Bacillus subtilis pnbA – Para-nitrobenzyl esterase

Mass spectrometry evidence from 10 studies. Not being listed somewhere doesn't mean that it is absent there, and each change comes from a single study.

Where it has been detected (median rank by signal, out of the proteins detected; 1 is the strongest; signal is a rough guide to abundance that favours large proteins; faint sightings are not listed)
- spores and germinating cells [rank 420 of 1500 (1 study)]
- pellicle biofilm [rank 800 of 2500 (1 study)]
- spores [rank 670 of 1300 (1 study)]
- cultured cells [rank 790 of 1700 (5 studies, 300 to 1000)]

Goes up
- subtilin-induced IsaA production (2 h) vs non-induced, in crude membrane fraction of Bacillus subtilis 168 carrying pRAG3::isaA grown in LB medium: quantified only in IsaA induced (n=3)
- 3% ethanol (60 min) vs untreated, in Bacillus subtilis PY79 wild-type cells: 3× (n=3)
- 3% ethanol (60 min) vs untreated, in stressosome deletion strain, in Bacillus subtilis PY79 cells with clean deletion of rsbRA-rsbS and all other stressosome components: 3.2× (n=3)
- 3% ethanol (60 min) vs untreated, in rsbRA/rsbS stop-codon strain, in Bacillus subtilis PY79 cells with stop codons in rsbRA and rsbS and deletion of other stressosome components: 3.4× (n=3)
- transition phase vs late exponential phase, wild type, in Bacillus subtilis 168 cells grown in LB: 2.2× (n=4)
- 20 h vs 8 h of biofilm growth, in pellicle biofilm of Bacillus subtilis NCIB 3610: 4.1× (n=3)
- 32 h vs 8 h of biofilm growth, in pellicle biofilm of Bacillus subtilis NCIB 3610: 4.8× (n=3)